**Melatonin**

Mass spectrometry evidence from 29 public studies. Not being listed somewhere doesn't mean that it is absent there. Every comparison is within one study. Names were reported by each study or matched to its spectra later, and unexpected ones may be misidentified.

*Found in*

* blood serum (Homo sapiens) — 5 studies
* urine (Homo sapiens) — 4 studies
* blood plasma (Homo sapiens) — 3 studies
* feces (Homo sapiens) — 2 studies
* blood plasma (Rattus norvegicus) — 2 studies
* milk (Capra hircus) — 1 study
* head (Drosophila melanogaster) — 1 study
* breast milk (Homo sapiens) — 1 study
* blood (Homo sapiens) — 1 study
* blood plasma (Mus musculus) — 1 study
* cecal contents (Mus musculus with Bacteroides thetaiotaomicron) — 1 study
* cecal contents (Mus musculus with Clostridium sporogenes) — 1 study
* feces (Mus musculus with Bacteroides thetaiotaomicron with Collinsella aerofaciens with Eubacterium rectale with Parabacteroides distasonis with Edwardsiella tarda) — 1 study
* feces (Mus musculus with Bacteroides thetaiotaomicron with Collinsella aerofaciens with Eubacterium rectale with Parabacteroides distasonis with Edwardsiella tarda with Clostridium sporogenes) — 1 study
* feces (Mus musculus with Bacteroides thetaiotaomicron) — 1 study
* feces (Mus musculus with Clostridium sporogenes) — 1 study
* placenta (Mus musculus) — 1 study
* blood serum (Mus musculus) — 1 study
* brain (Mus musculus) — 1 study
* leaf (Oryza sativa) — 1 study
* cerebrospinal fluid (Rattus norvegicus) — 1 study
* blood plasma (Tamiasciurus hudsonicus) — 1 study

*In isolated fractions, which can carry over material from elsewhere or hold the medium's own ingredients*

* reactor water, culture medium (microbial community) — 1 study

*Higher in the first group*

* five-member bacterial community vs germ-free, in cecal contents of adult male Swiss Webster mice: 3.2-fold (n=9)
* six-member bacterial community vs germ-free, in cecal contents of adult male Swiss Webster mice: 2.3-fold (n=9)
* conventional microbiota vs germ-free, in cecal contents of adult male Swiss Webster mice: 22-fold (n=3)
* conventional microbiota vs germ-free, in feces of adult male Swiss Webster mice: 14-fold (n=3)
* Bacteroides thetaiotaomicron mono-colonization vs germ-free, in feces of adult male Swiss Webster mice: 15-fold (n=4)

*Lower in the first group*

* Crohn disease vs healthy controls, in feces of adult humans: 4.5-fold (n=16)
* Crohn's disease vs healthy controls, in human feces: 2.3-fold (n=27)